Title: Protein composition of the nuclear fraction of cross-linked human HEK293-F cells (1 to 171 of 5145)

Human HEK293-F cells were cross-linked with DSP and gently lysed with detergent. Nuclei were pelleted at low speed and washed repeatedly. They were then dissolved in a stronger detergent buffer and sonicated to shear DNA. This nuclear lysate served as input for chaperonin pull-downs.

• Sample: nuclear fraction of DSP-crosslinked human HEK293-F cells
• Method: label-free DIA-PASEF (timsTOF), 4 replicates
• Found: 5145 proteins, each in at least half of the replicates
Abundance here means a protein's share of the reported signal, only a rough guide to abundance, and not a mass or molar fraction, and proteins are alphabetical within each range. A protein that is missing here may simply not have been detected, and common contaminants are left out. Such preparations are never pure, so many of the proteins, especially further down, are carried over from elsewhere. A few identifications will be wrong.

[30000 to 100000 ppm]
• H2AC11/H2AC18/H2AC12/… – Histone H2A type 1 [P0C0S8]  usual location: nucleus and chromosome
• H2BC5 – Histone H2B type 1-D [P58876]  usual location: nucleus and chromosome
• H4C1 – Histone H4 [P62805]  usual location: nucleus and chromosome

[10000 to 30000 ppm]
• ACTG1 – Actin gamma 1 [I3L4N8]
• H1-2 – Histone H1.2 [P16403]  usual location: nucleus and chromosome
• H2AX – Histone H2AX [P16104]  usual location: nucleus and chromosome
• H3C1 – Histone H3.1 [P68431]  usual location: nucleus and chromosome
• HSPA1B – Heat shock protein family A (Hsp70) member 1B [A0A0G2JIW1]
• VIM – Vimentin [P08670]  usual location: cytoplasm and cytoskeleton

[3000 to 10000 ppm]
• ACTBL2 – Beta-actin-like protein 2 [Q562R1]  usual location: cytoplasm and cytoskeleton
• DDX39B – Spliceosome RNA helicase DDX39B [Q13838]  usual location: nucleus and cytoplasm
• DDX5 – Probable ATP-dependent RNA helicase DDX5 [P17844]  usual location: nucleus and nucleolus
• H2AC6 – Histone H2A type 1-C [Q93077]  usual location: nucleus and chromosome
• H2AZ1/H2AZ2 – Histone H2A.Z [P0C0S5]  usual location: nucleus and chromosome
• H2BC26 – Histone H2B type 3-B [Q8N257]  usual location: nucleus and chromosome
• H3-7 – H3.7 histone (putative) [A0A590UJL8]
• HNRNPA1 – Heterogeneous nuclear ribonucleoprotein A1 [A0A7I2V3W0]
• HNRNPA2B1 – Heterogeneous nuclear ribonucleoproteins A2/B1 [A0ABB0MV08]
• HNRNPAB – Heterogeneous nuclear ribonucleoprotein A/B [D6R9P3]
• HNRNPC – Heterogeneous nuclear ribonucleoprotein C [B4DY08]
• HNRNPD – Heterogeneous nuclear ribonucleoprotein D0 [Q14103]  usual location: nucleus and cytoplasm
• HNRNPDL – Heterogeneous nuclear ribonucleoprotein D-like [O14979]  usual location: nucleus and cytoplasm
• HNRNPF – Heterogeneous nuclear ribonucleoprotein F [P52597]  usual location: nucleus and nucleoplasm
• HNRNPH1 – Heterogeneous nuclear ribonucleoprotein H [P31943]  usual location: nucleus and nucleoplasm
• HNRNPK – Heterogeneous nuclear ribonucleoprotein K [A0A994J4E9]
• HNRNPL – Heterogeneous nuclear ribonucleoprotein L [A0A3B3ITJ4]
• HNRNPM – Heterogeneous nuclear ribonucleoprotein M [P52272]  usual location: nucleus and nucleolus
• HNRNPR – Heterogeneous nuclear ribonucleoprotein R [O43390]  usual location: nucleus and microsome
• HNRNPU – Heterogeneous nuclear ribonucleoprotein U [Q00839]  usual location: nucleus and chromosome
• HSPA8 – Heat shock cognate 71 kDa protein [P11142]  usual location: cytoplasm and melanosome
• ILF2 – Interleukin enhancer-binding factor 2 [Q12905]  usual location: nucleus and nucleolus
• ILF3 – Interleukin enhancer-binding factor 3 [Q12906]  usual location: nucleus and nucleolus
• KHSRP – Far upstream element-binding protein 2 [Q92945]  usual location: nucleus and cytoplasm
• MACROH2A1 – Core histone macro-H2A.1 [O75367]  usual location: nucleus and chromosome
• NONO – Non-POU domain-containing octamer-binding protein [Q15233]  usual location: nucleus and nucleolus
• NPM1 – Nucleophosmin [P06748]  usual location: nucleus and nucleolus
• PARP1 – Poly [ADP-ribose] polymerase 1 [P09874]  usual location: chromosome and nucleus
• PTBP1 – Polypyrimidine tract-binding protein 1 [P26599]  usual location: nucleus
• RBMX – RNA-binding motif protein, X chromosome [P38159]  usual location: nucleus
• SFPQ – Splicing factor proline and glutamine rich [A0A8Q3WMA7]
• SNRPB – Small nuclear ribonucleoprotein-associated proteins B and B' [P14678]  usual location: cytoplasm and cytosol
• SNRPD2 – Small nuclear ribonucleoprotein Sm D2 [P62316]  usual location: cytoplasm and cytosol
• SNRPD3 – Small nuclear ribonucleoprotein Sm D3 [P62318]  usual location: cytoplasm and cytosol
• SNRPE – Small nuclear ribonucleoprotein E [P62304]  usual location: cytoplasm and cytosol
• SRSF1 – Serine/arginine-rich splicing factor 1 [Q07955]  usual location: cytoplasm and nucleus
• SRSF3 – Serine/arginine-rich splicing factor 3 [P84103]  usual location: nucleus and cytoplasm
• SRSF4 – Serine/arginine-rich splicing factor 4 [Q08170]  usual location: nucleus
• SUMO2 – Small ubiquitin-related modifier 2 [P61956]  usual location: nucleus and pml body
• TRA2B – Transformer-2 protein homolog beta [P62995]  usual location: nucleus

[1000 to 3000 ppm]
• ACTN4 – Alpha-actinin-4 [O43707]  usual location: nucleus and cytoplasm
• ALYREF – THO complex subunit 4 [Q86V81]  usual location: nucleus and cytoplasm
• BCL2L2-PABPN1 – Bcl-2-like protein 2 [A0A7I2V383]
• CAPZA1 – F-actin-capping protein subunit alpha-1 [P52907]  usual location: cytoplasm and cytoskeleton
• CBX3 – Chromobox protein homolog 3 [Q13185]  usual location: nucleus
• CPSF1 – Cleavage and polyadenylation specificity factor subunit 1 [Q10570]  usual location: nucleus and nucleoplasm
• CSTF2 – Cleavage stimulation factor subunit 2 [P33240]  usual location: nucleus
• DDX17 – Probable ATP-dependent RNA helicase DDX17 [Q92841]  usual location: nucleus and nucleolus
• DDX21 – Nucleolar RNA helicase 2 [Q9NR30]  usual location: nucleus and nucleolus
• DHX9 – ATP-dependent RNA helicase A [Q08211]  usual location: nucleus and nucleoplasm
• EEF1A2 – Eukaryotic translation elongation factor 1 alpha 2 [A0A2U3TZH3]
• EFTUD2 – 116 kDa U5 small nuclear ribonucleoprotein component [Q15029]  usual location: nucleus
• EIF4A3 – Eukaryotic initiation factor 4A-III [P38919]  usual location: nucleus and cytoplasm
• ELAVL1 – ELAV-like protein 1 [Q15717]  usual location: cytoplasm and nucleus
• ENO1 – Alpha-enolase [P06733]  usual location: cytoplasm and cell membrane
• ENO3 – Beta-enolase [P13929]  usual location: cytoplasm
• ERH – Enhancer of rudimentary homolog [P84090]  usual location: nucleus
• FBL – rRNA 2'-O-methyltransferase fibrillarin [P22087]  usual location: nucleus and nucleolus
• FUBP1 – Far upstream element-binding protein 1 [Q96AE4]  usual location: nucleus
• FUS – RNA-binding protein FUS [P35637]  usual location: nucleus
• H1-10 – Histone H1.10 [Q92522]  usual location: nucleus and chromosome
• H1-4 – Histone H1.4 [P10412]  usual location: nucleus and chromosome
• H2AC21 – Histone H2A type 2-B [Q8IUE6]  usual location: nucleus and chromosome
• HDAC2 – Histone deacetylase 2 [Q92769]  usual location: nucleus and cytoplasm
• HNRNPA0 – Heterogeneous nuclear ribonucleoprotein A0 [A0ABB0MN55]
• HNRNPA3 – Heterogeneous nuclear ribonucleoprotein A3 [P51991]  usual location: nucleus
• HNRNPH2 – Heterogeneous nuclear ribonucleoprotein H2 [P55795]  usual location: nucleus and nucleoplasm
• HNRNPH3 – Heterogeneous nuclear ribonucleoprotein H3 [P31942]  usual location: nucleus
• HNRNPUL2 – Heterogeneous nuclear ribonucleoprotein U-like protein 2 [Q1KMD3]  usual location: nucleus
• HSP90AA1 – Heat shock protein HSP 90-alpha [P07900]  usual location: nucleus and cytoplasm
• KHDRBS1 – KH domain-containing, RNA-binding, signal transduction-associated protein 1 [Q07666]  usual location: nucleus and cytoplasm
• KRT18 – Keratin, type I cytoskeletal 18 [P05783]  usual location: nucleus and cytoplasm
• KRT8 – Keratin, type II cytoskeletal 8 [P05787]  usual location: cytoplasm and nucleus
• LMNA – Prelamin-A/C [P02545]  usual location: nucleus and nucleoplasm
• LMNB1 – Lamin-B1 [P20700]  usual location: nucleus
• LUC7L2 – Putative RNA-binding protein Luc7-like 2 [Q9Y383]  usual location: nucleus and nucleoplasm
• MATR3 – Matrin-3 [P43243]  usual location: nucleus
• MCM3 – DNA replication licensing factor MCM3 [P25205]  usual location: nucleus and chromosome
• MT-CO2 – Cytochrome c oxidase subunit 2 [P00403]  usual location: mitochondrion
• NCL – Nucleolin [P19338]  usual location: nucleus and nucleolus
• NDUFA9 – NADH dehydrogenase [ubiquinone] 1 alpha subcomplex subunit 9, mitochondrial [Q16795]  usual location: mitochondrion
• NUDT21 – Cleavage and polyadenylation specificity factor subunit 5 [O43809]  usual location: nucleus and cytoplasm
• PCBP1 – Poly(rC)-binding protein 1 [Q15365]  usual location: nucleus and cytoplasm
• PCBP2 – Poly(rC)-binding protein 2 [Q15366]  usual location: nucleus and cytoplasm
• POLDIP3 – Polymerase delta-interacting protein 3 [Q9BY77]  usual location: nucleus and cytoplasm
• PPIA – Peptidyl-prolyl cis-trans isomerase A [P62937]  usual location: cytoplasm and secreted
• PRPF19 – Pre-mRNA-processing factor 19 [Q9UMS4]  usual location: nucleus and nucleoplasm
• RALY – RNA-binding protein Raly [Q9UKM9]  usual location: nucleus
• RBBP7 – Histone-binding protein RBBP7 [Q16576]  usual location: nucleus
• RBM14 – RNA-binding protein 14 [Q96PK6]  usual location: nucleus and nucleolus
• RBM3 – RNA-binding protein 3 [P98179]  usual location: nucleus and cytoplasm
• RBM39 – RNA-binding protein 39 [Q14498]  usual location: nucleus
• RPL18 – Large ribosomal subunit protein eL18 [Q07020]  usual location: cytoplasm and cytosol
• RPL22 – Large ribosomal subunit protein eL22 [P35268]  usual location: cytoplasm
• RPL23 – Large ribosomal subunit protein uL14 [P62829]  usual location: cytoplasm
• RPL23A – Large ribosomal subunit protein uL23 [P62750]  usual location: cytoplasm and nucleus
• RPL6 – Large ribosomal subunit protein eL6 [Q02878]  usual location: cytoplasm and cytosol
• SARNP – SAP domain-containing ribonucleoprotein [P82979]  usual location: nucleus
• SF3B1 – Splicing factor 3B subunit 1 [O75533]  usual location: nucleus
• SF3B3 – Splicing factor 3B subunit 3 [Q15393]  usual location: nucleus
• SNRNP200 – U5 small nuclear ribonucleoprotein 200 kDa helicase [O75643]  usual location: nucleus
• SNRNP70 – U1 small nuclear ribonucleoprotein 70 kDa [P08621]  usual location: nucleus and nucleoplasm
• SNRPA – U1 small nuclear ribonucleoprotein A [P09012]  usual location: nucleus
• SNRPA1 – U2 small nuclear ribonucleoprotein A' [P09661]  usual location: nucleus
• SNRPD1 – Small nuclear ribonucleoprotein Sm D1 [P62314]  usual location: cytoplasm and cytosol
• SNRPF – Small nuclear ribonucleoprotein F [P62306]  usual location: cytoplasm and cytosol
• SNRPG – Small nuclear ribonucleoprotein G [P62308]  usual location: cytoplasm and cytosol
• SRRM2 – Serine/arginine repetitive matrix protein 2 [Q9UQ35]  usual location: nucleus
• SRSF2 – Serine/arginine-rich splicing factor 2 [Q01130]  usual location: nucleus and nucleoplasm
• SRSF6 – Serine/arginine-rich splicing factor 6 [Q13247]  usual location: nucleus
• SRSF7 – Serine/arginine-rich splicing factor 7 [Q16629]  usual location: nucleus and cytoplasm
• SRSF9 – Serine/arginine-rich splicing factor 9 [Q13242]  usual location: nucleus
• SSRP1 – FACT complex subunit SSRP1 [Q08945]  usual location: nucleus and nucleolus
• SUPT16H – FACT complex subunit SPT16 [Q9Y5B9]  usual location: nucleus and chromosome
• SYNCRIP – Heterogeneous nuclear ribonucleoprotein Q [O60506]  usual location: cytoplasm and microsome
• TAF15 – TATA-binding protein-associated factor 2N [Q92804]  usual location: nucleus and cytoplasm
• TARDBP – TAR DNA-binding protein 43 [Q13148]  usual location: nucleus and cytoplasm
• TMPO – Lamina-associated polypeptide 2, isoform alpha [P42166]  usual location: nucleus and chromosome
• TRA2A – Transformer-2 protein homolog alpha [Q13595]  usual location: nucleus
• TRAP1 – Heat shock protein 75 kDa, mitochondrial [Q12931]  usual location: mitochondrion
• TRIM28 – Transcription intermediary factor 1-beta [Q13263]  usual location: nucleus
• TRPS1 – Zinc finger transcription factor Trps1 [Q9UHF7]  usual location: nucleus
• TUBA4A – Tubulin alpha-4A chain [P68366]  usual location: cytoplasm and cytoskeleton
• TUBB – Tubulin beta chain [P07437]  usual location: cytoplasm and cytoskeleton
• U2AF1 – Splicing factor U2AF 35 kDa subunit [Q01081]  usual location: nucleus
• VDAC1 – Non-selective voltage-gated ion channel VDAC1 [P21796]  usual location: mitochondrion and cell membrane
• VDAC2 – Non-selective voltage-gated ion channel VDAC2 [P45880]  usual location: mitochondrion and membrane
• XRCC5 – X-ray repair cross-complementing protein 5 [P13010]  usual location: nucleus and nucleolus
• XRCC6 – X-ray repair cross-complementing protein 6 [P12956]  usual location: nucleus and chromosome

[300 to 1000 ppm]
• AMOT – Angiomotin [Q4VCS5]  usual location: cell junction and tight junction
• BCLAF1 – Bcl-2-associated transcription factor 1 [Q9NYF8]  usual location: cytoplasm and nucleus
• CFL1 – Cofilin-1 [P23528]  usual location: nucleus and cytoplasm
• COX4I1 – Cytochrome c oxidase subunit 4 isoform 1, mitochondrial [P13073]  usual location: mitochondrion
• DHX15 – ATP-dependent RNA helicase DHX15 [O43143]  usual location: nucleus and nucleolus
• H1-3 – Histone H1.3 [P16402]  usual location: nucleus and chromosome
• HSP90AB1 – Heat shock protein HSP 90-beta [P08238]  usual location: cytoplasm and melanosome
• LMNB2 – Lamin-B2 [Q03252]  usual location: nucleus
• MCM5 – DNA replication licensing factor MCM5 [P33992]  usual location: nucleus and chromosome
• MCM7 – DNA replication licensing factor MCM7 [P33993]  usual location: nucleus and chromosome
• NPM3 – Nucleoplasmin-3 [O75607]  usual location: nucleus and nucleolus
• PELP1 – Proline-, glutamic acid- and leucine-rich protein 1 [Q8IZL8]  usual location: nucleus and nucleolus
• PRPF8 – Pre-mRNA-processing-splicing factor 8 [Q6P2Q9]  usual location: nucleus
• RAN – GTP-binding nuclear protein Ran [P62826]  usual location: nucleus and cytoplasm
• RPL11 – Large ribosomal subunit protein uL5 [P62913]  usual location: nucleus and nucleolus
• RPL14 – Large ribosomal subunit protein eL14 [P50914]  usual location: cytoplasm
• RPL27A – Large ribosomal subunit protein uL15 [P46776]  usual location: cytoplasm
• RPL7 – Large ribosomal subunit protein uL30 [P18124]  usual location: cytoplasm
• RPL7A – Large ribosomal subunit protein eL8 [P62424]  usual location: cytoplasm
• RPS10 – Small ribosomal subunit protein eS10 [P46783]  usual location: cytoplasm and nucleus
• RPS16 – Small ribosomal subunit protein uS9 [P62249]  usual location: cytoplasm and nucleus
• RPS4X – Small ribosomal subunit protein eS4, X isoform [P62701]  usual location: cytoplasm and nucleus
• RPS9 – Small ribosomal subunit protein uS4 [P46781]  usual location: cytoplasm and nucleus
• RUVBL1 – RuvB-like 1 [Q9Y265]  usual location: nucleus and nucleoplasm
• SAFB – Scaffold attachment factor B1 [Q15424]  usual location: nucleus
• SF3A1 – Splicing factor 3A subunit 1 [Q15459]  usual location: nucleus
• SF3A3 – Splicing factor 3A subunit 3 [Q12874]  usual location: nucleus
• SF3B2 – Splicing factor 3B subunit 2 [Q13435]  usual location: nucleus
• SRRM1 – Serine/arginine repetitive matrix protein 1 [Q8IYB3]  usual location: nucleus
• SRSF10 – Serine/arginine-rich splicing factor 10 [O75494]  usual location: nucleus and cytoplasm
• TPM4 – Tropomyosin alpha-4 chain [P67936]  usual location: cytoplasm and cytoskeleton
• TPR – Nucleoprotein TPR [P12270]  usual location: nucleus and nuclear pore complex
• TUBA1C – Tubulin alpha-1C chain [Q9BQE3]  usual location: cytoplasm and cytoskeleton

Core and linker histones top the list, followed by heterogeneous nuclear ribonucleoproteins, SR splicing factors, NONO/SFPQ and nucleophosmin, the expected content of chromatin and nucleoplasm. Vimentin and actin are also prominent, as intermediate filaments often co-sediment with nuclei.